Proteome of cultured human menstrual blood-derived mesenchymal stem cells from women without endometriosis [1-255 of 1278]

Menstrual fluid was collected with a vaginal cup from women without endometriosis. Mononuclear cells were separated on a density gradient, and the adherent mesenchymal stem cells were expanded in serum-containing medium to passage 3 before whole-cell lysis and label-free mass spectrometry. These cells come from the shed endometrium and are studied both as a possible source of endometriotic lesions and as a resource for regenerative medicine.

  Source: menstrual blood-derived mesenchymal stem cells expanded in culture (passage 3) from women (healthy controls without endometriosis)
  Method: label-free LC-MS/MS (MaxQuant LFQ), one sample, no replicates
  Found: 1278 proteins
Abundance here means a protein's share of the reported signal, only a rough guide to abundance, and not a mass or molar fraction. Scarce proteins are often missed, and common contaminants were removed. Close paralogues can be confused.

ACTG1 (Actin, cytoplasmic 2): 11%; VIM (Vimentin): 3%; TMSB4X (Thymosin beta-4): 2.5%; GAPDH (Glyceraldehyde-3-phosphate dehydrogenase): 1.9%; H2AC18/H2AC20 (Histone H2A type 2-A): 1.6%; MYH9 (Myosin-9): 1.6%; LGALS1 (Galectin-1): 1.5%; MYL6 (Myosin light polypeptide 6): 1.4%; H2BC13/H2BC9/H2BC15/… (Histone H2B type 1-L): 1.4%; TPM2 (Tropomyosin beta chain): 1.2%; EEF1A1/EEF1A1P5 (Elongation factor 1-alpha 1): 1.1%; CALD1 (Caldesmon): 1%; CSE1L (Exportin-2): 0.97%; TUBB4B (Tubulin beta-4B chain): 0.82%; TUBB2B (Tubulin beta-2B chain): 0.76%; ACTN1 (Alpha-actinin-1): 0.75%; PKM (Pyruvate kinase PKM): 0.75%; TAGLN (Transgelin): 0.75%; ACTB (Actin, cytoplasmic 1): 0.7%.
DES (Desmin): 0.68%; TUBA1A/TUBA3D/TUBA3C/… (Tubulin alpha-1A chain): 0.62%; ANXA2/ANXA2P2 (Annexin A2): 0.62%; MYL12B (Myosin regulatory light chain 12B): 0.62%; TPM1 (Tropomyosin 1): 0.61%; TLN1 (Talin-1): 0.59%; PFN1 (Profilin-1): 0.57%; PPIA (Peptidyl-prolyl cis-trans isomerase A): 0.57%; MYL9 (Myosin regulatory light polypeptide 9): 0.56%; SERPINH1 (Serpin H1): 0.55%; TUBA1B (Tubulin alpha-1B chain): 0.54%; TMSB10 (Thymosin beta-10): 0.52%; YWHAQ (14-3-3 protein theta): 0.48%; CFL1 (Cofilin-1): 0.47%; S100A6 (Protein S100-A6): 0.45%; LMNA (Prelamin-A/C): 0.43%; FLNA (Filamin-A): 0.43%; PRDX1 (Peroxiredoxin-1): 0.41%; TPM4 (Tropomyosin alpha-4 chain): 0.4%.
ACTN4 (Alpha-actinin-4): 0.36%; NME2/NME1 (Nucleoside diphosphate kinase B): 0.36%; LDHA (L-lactate dehydrogenase A chain): 0.36%; PPP1R12A (Protein phosphatase 1 regulatory subunit 12A): 0.34%; TUBB (Tubulin beta chain): 0.32%; ANXA5 (Annexin A5): 0.31%; ALDOA (Fructose-bisphosphate aldolase A): 0.3%; CTSB (Cathepsin B): 0.3%; P4HB (Protein disulfide-isomerase): 0.29%; CALM3/CALM2/CALM1 (Calmodulin-3): 0.29%; CSRP1 (Cysteine and glycine-rich protein 1): 0.28%; TGM2 (Protein-glutamine gamma-glutamyltransferase 2): 0.26%; HNRNPA2B1 (Heterogeneous nuclear ribonucleoproteins A2/B1): 0.26%; AHNAK (Neuroblast differentiation-associated protein AHNAK): 0.26%; GSTP1 (Glutathione S-transferase P): 0.25%; HSPA8 (Heat shock cognate 71 kDa protein): 0.25%; CALR (Calreticulin): 0.25%; CNN1 (Calponin-1): 0.25%; GSN (Gelsolin): 0.24%.
TPM3 (Tropomyosin 3): 0.24%; ENO1 (Alpha-enolase): 0.23%; MYH14 (Myosin-14): 0.23%; YWHAZ (14-3-3 protein zeta/delta): 0.23%; EEF2 (Elongation factor 2): 0.22%; S100A4 (Protein S100-A4): 0.21%; FN1 (Fibronectin): 0.21%; TAGLN2 (Transgelin-2): 0.21%; HSP90AA1 (Heat shock protein HSP 90-alpha): 0.21%; CAP1 (Adenylyl cyclase-associated protein 1): 0.2%; HSPB1 (Heat shock protein beta-1): 0.2%; HSPA5 (Endoplasmic reticulum chaperone BiP): 0.2%; TXN (Thioredoxin): 0.19%; ZYX (Zyxin): 0.19%; RPLP2 (Large ribosomal subunit protein P2): 0.18%; VCL (Vinculin): 0.18%; ANXA1 (Annexin A1): 0.18%; HSP90B1 (Endoplasmin): 0.18%; CAVIN1 (Caveolae-associated protein 1): 0.17%.
ACTC1/ACTA1 (Actin, alpha cardiac muscle 1): 0.17%; PPIB (Peptidyl-prolyl cis-trans isomerase B): 0.16%; YBX1 (Y-box-binding protein 1): 0.16%; SH3BGRL3 (SH3 domain-binding glutamic acid-rich-like protein 3): 0.16%; PRDX6 (Peroxiredoxin-6): 0.16%; ANXA6 (Annexin A6): 0.16%; VCP (Transitional endoplasmic reticulum ATPase): 0.15%; PGAM1 (Phosphoglycerate mutase 1): 0.15%; LDHB (L-lactate dehydrogenase B chain): 0.15%; MCTS1 (Malignant T-cell-amplified sequence 1): 0.15%; GLRX (Glutaredoxin-1): 0.15%; S100A11 (Protein S100-A11): 0.15%; PGK1 (Phosphoglycerate kinase 1): 0.14%; HSP90AB1 (Heat shock protein HSP 90-beta): 0.14%; HMGA1 (High mobility group protein HMG-I/HMG-Y): 0.14%; CALU (Calumenin): 0.14%; HNRNPA1/HNRNPA1L2/HNRNPA1L3 (Heterogeneous nuclear ribonucleoprotein A1): 0.14%; PDIA3 (Protein disulfide-isomerase A3): 0.14%; MYH10 (Myosin-10): 0.14%.
RPS27A/UBC/UBB (Ubiquitin-ribosomal protein eS31 fusion protein): 0.14%; RPLP1 (Large ribosomal subunit protein P1): 0.14%; HMGB1 (High mobility group protein B1): 0.14%; DPYSL2 (Dihydropyrimidinase-related protein 2): 0.14%; ENO2 (Gamma-enolase): 0.14%; SOD1 (Superoxide dismutase [Cu-Zn]): 0.14%; WDR1 (WD repeat-containing protein 1): 0.13%; EHD2 (EH domain-containing protein 2): 0.13%; PDLIM1 (PDZ and LIM domain protein 1): 0.13%; PARK7 (Parkinson disease protein 7): 0.13%; HNRNPK (Heterogeneous nuclear ribonucleoprotein K): 0.13%; TKT (Transketolase): 0.12%; CLTC (Clathrin heavy chain 1): 0.12%; EIF4A1 (Eukaryotic initiation factor 4A-I): 0.12%; TPP1 (Tripeptidyl-peptidase 1): 0.12%; FLNB (Filamin-B): 0.12%; PDLIM5 (PDZ and LIM domain protein 5): 0.12%; FHL2 (Four and a half LIM domains protein 2): 0.12%; YWHAE (14-3-3 protein epsilon): 0.12%.
PDIA6 (Protein disulfide-isomerase A6): 0.12%; RTN4 (Reticulon-4): 0.11%; CNN2 (Calponin-2): 0.11%; HNRNPD (Heterogeneous nuclear ribonucleoprotein D0): 0.11%; RPS20 (Small ribosomal subunit protein uS10): 0.11%; RPL27A (Large ribosomal subunit protein uL15): 0.11%; RPS7 (Small ribosomal subunit protein eS7): 0.11%; PDLIM7 (PDZ and LIM domain protein 7): 0.11%; RPS18 (Small ribosomal subunit protein uS13): 0.1%; AKR1B1 (Aldo-keto reductase family 1 member B1): 0.1%; PCBP1 (Poly(rC)-binding protein 1): 0.1%; HNRNPC (Heterogeneous nuclear ribonucleoproteins C1/C2): 0.1%; LGALS3 (Galectin-3): 0.1%; NPM1 (Nucleophosmin): 0.1%; SET/SETSIP (Protein SET): 0.1%; RPS8 (Small ribosomal subunit protein eS8): 0.097%; TXNRD1 (Thioredoxin reductase 1, cytoplasmic): 0.096%; SEPTIN11 (Septin-11): 0.096%; PSAP (Prosaposin): 0.095%.
CLIC4 (Chloride intracellular channel protein 4): 0.093%; CSRP2 (Cysteine and glycine-rich protein 2): 0.093%; PLEC (Plectin): 0.093%; HNRNPA3 (Heterogeneous nuclear ribonucleoprotein A3): 0.093%; TUBB6 (Tubulin beta-6 chain): 0.093%; ERH (Enhancer of rudimentary homolog): 0.091%; ARHGDIA (Rho GDP-dissociation inhibitor 1): 0.091%; LASP1 (LIM and SH3 domain protein 1): 0.09%; EIF5A/EIF5AL1 (Eukaryotic translation initiation factor 5A-1): 0.09%; NAMPT (Nicotinamide phosphoribosyltransferase): 0.089%; RPSA (Small ribosomal subunit protein uS2): 0.089%; RPS28 (Small ribosomal subunit protein eS28): 0.089%; MIF (Macrophage migration inhibitory factor): 0.089%; MSN (Moesin): 0.088%; ACTR2 (Actin-related protein 2): 0.087%; CD44 (CD44 antigen): 0.087%; EEF1G (Elongation factor 1-gamma): 0.086%; RPL7 (Large ribosomal subunit protein uL30): 0.085%; CLIC1 (Chloride intracellular channel protein 1): 0.085%.
RPS3A (Small ribosomal subunit protein eS1): 0.084%; RPL21 (Large ribosomal subunit protein eL21): 0.083%; SYNPO2 (Synaptopodin-2): 0.083%; HINT1 (Adenosine 5'-monophosphoramidase HINT1): 0.083%; RPS12 (Small ribosomal subunit protein eS12): 0.083%; EEF1D (Elongation factor 1-delta): 0.082%; NES (Nestin): 0.082%; CAPNS1 (Calpain small subunit 1): 0.082%; HNRNPM (Heterogeneous nuclear ribonucleoprotein M): 0.082%; DBN1 (Drebrin): 0.081%; PALLD (Palladin): 0.081%; PEBP1 (Phosphatidylethanolamine-binding protein 1): 0.08%; RUVBL2 (RuvB-like 2): 0.08%; RPS11 (Small ribosomal subunit protein uS17): 0.079%; GANAB (Neutral alpha-glucosidase AB): 0.079%; FSCN1 (Fascin): 0.077%; FLNC (Filamin-C): 0.077%; STMN1 (Stathmin): 0.076%; RPS5 (Small ribosomal subunit protein uS7): 0.076%.
TPD52L2 (Tumor protein D54): 0.076%; ARPC4 (Actin-related protein 2/3 complex subunit 4): 0.075%; PHGDH (D-3-phosphoglycerate dehydrogenase): 0.075%; CAPZA1 (F-actin-capping protein subunit alpha-1): 0.075%; TUBB3 (Tubulin beta-3 chain): 0.075%; YWHAG (14-3-3 protein gamma): 0.074%; RACK1 (Small ribosomal subunit protein RACK1): 0.074%; RPL4 (Large ribosomal subunit protein uL4): 0.073%; SEPTIN2 (Septin-2): 0.073%; RPL22 (Large ribosomal subunit protein eL22): 0.072%; RPS4X (Small ribosomal subunit protein eS4, X isoform): 0.072%; PLIN3 (Perilipin-3): 0.072%; S100A10 (Protein S100-A10): 0.071%; PCBP2 (Poly(rC) binding protein 2): 0.071%; CCT3 (T-complex protein 1 subunit gamma): 0.071%; HNRNPH1 (Heterogeneous nuclear ribonucleoprotein H): 0.07%; RAB6A/RAB6B (Ras-related protein Rab-6A): 0.07%; ARF4 (ADP-ribosylation factor 4): 0.07%; RAN (GTP-binding nuclear protein Ran): 0.069%.
CORO1C (Coronin-1C): 0.069%; RPS25 (Small ribosomal subunit protein eS25): 0.069%; DPYSL3 (Dihydropyrimidinase-related protein 3): 0.068%; RPL12 (Large ribosomal subunit protein uL11): 0.068%; TPT1 (Translationally-controlled tumor protein): 0.068%; RPS15A (Small ribosomal subunit protein uS8): 0.067%; VAT1 (Synaptic vesicle membrane protein VAT-1 homolog): 0.067%; TCP1 (T-complex protein 1 subunit alpha): 0.066%; SRSF3 (Serine/arginine-rich splicing factor 3): 0.066%; RPS3 (Small ribosomal subunit protein uS3): 0.066%; YWHAB (14-3-3 protein beta/alpha): 0.066%; DSTN (Destrin): 0.066%; NCL (Nucleolin): 0.066%; PPP2R1A (Serine/threonine-protein phosphatase 2A 65 kDa regulatory subunit A alpha isoform): 0.066%; PTBP1 (Polypyrimidine tract-binding protein 1): 0.066%; RPLP0/RPLP0P6 (Large ribosomal subunit protein uL10): 0.066%; AKR1A1 (Aldo-keto reductase family 1 member A1): 0.065%; RPL36 (Large ribosomal subunit protein eL36): 0.065%; PDIA4 (Protein disulfide-isomerase A4): 0.065%.
HNRNPU (Heterogeneous nuclear ribonucleoprotein U): 0.065%; TNC (Tenascin): 0.065%; ARPC5 (Actin-related protein 2/3 complex subunit 5): 0.065%; CAPN2 (Calpain-2 catalytic subunit): 0.064%; THBS1 (Thrombospondin-1): 0.064%; RPS24 (Small ribosomal subunit protein eS24): 0.064%; TALDO1 (Transaldolase): 0.064%; LPP (Lipoma-preferred partner): 0.064%; PRDX2 (Peroxiredoxin-2): 0.063%; ADH5 (Alcohol dehydrogenase class-3): 0.063%; PSMA5 (Proteasome subunit alpha type-5): 0.063%; RPL7A (Large ribosomal subunit protein eL8): 0.063%; RPS2 (Small ribosomal subunit protein uS5): 0.062%; PRKCSH (Glucosidase 2 subunit beta): 0.062%; NPC2 (NPC intracellular cholesterol transporter 2): 0.062%; RNH1 (Ribonuclease inhibitor): 0.062%; FBLIM1 (Filamin-binding LIM protein 1): 0.061%; PFKP (ATP-dependent 6-phosphofructokinase, platelet type): 0.061%; RPL8 (Large ribosomal subunit protein uL2): 0.061%.
RBM3 (RNA-binding protein 3): 0.061%; ACLY (ATP-citrate synthase): 0.06%; RPL10A (Large ribosomal subunit protein uL1): 0.06%; RPL13 (Large ribosomal subunit protein eL13): 0.06%; RPL18 (Large ribosomal subunit protein eL18): 0.06%; UCHL1 (Ubiquitin carboxyl-terminal hydrolase isozyme L1): 0.06%; SFPQ (Splicing factor, proline- and glutamine-rich): 0.06%; EZR (Ezrin): 0.06%; RPL38 (Large ribosomal subunit protein eL38): 0.06%; DYNC1H1 (Cytoplasmic dynein 1 heavy chain 1): 0.059%; KRT7 (Keratin, type II cytoskeletal 7): 0.059%; CNN3 (Calponin-3): 0.059%; HLA-A (HLA class I histocompatibility antigen, A alpha chain): 0.059%; DYNLL1/DYNLL2 (Dynein light chain 1, cytoplasmic): 0.059%; TLN2 (Talin-2): 0.058%; ARPC3 (Actin-related protein 2/3 complex subunit 3): 0.058%; DDX17 (Probable ATP-dependent RNA helicase DDX17): 0.058%; RPL11 (Large ribosomal subunit protein uL5): 0.058%; RPL6 (Large ribosomal subunit protein eL6): 0.058%.
RPL3 (Large ribosomal subunit protein uL3): 0.057%; RPS13 (Small ribosomal subunit protein uS15): 0.057%; TPI1 (Triosephosphate isomerase): 0.057%; GDI2 (Rab GDP dissociation inhibitor beta): 0.056%; ARPC2 (Actin-related protein 2/3 complex subunit 2): 0.056%; MVP (Major vault protein): 0.056%; ARHGAP1 (Rho GTPase-activating protein 1): 0.056%; ILF2 (Interleukin enhancer-binding factor 2): 0.056%.

Cytoskeletal and contractile proteins lead the list: cytoplasmic actins, vimentin, myosin-9, tropomyosins, caldesmon, transgelin, myosin light chain 9 and desmin, together with abundant smooth-muscle gamma-actin. This fits a contractile, myofibroblast-like stromal phenotype in culture. Actin and tubulin isoforms share many peptides, so how intensity is split between closely related isoforms is uncertain.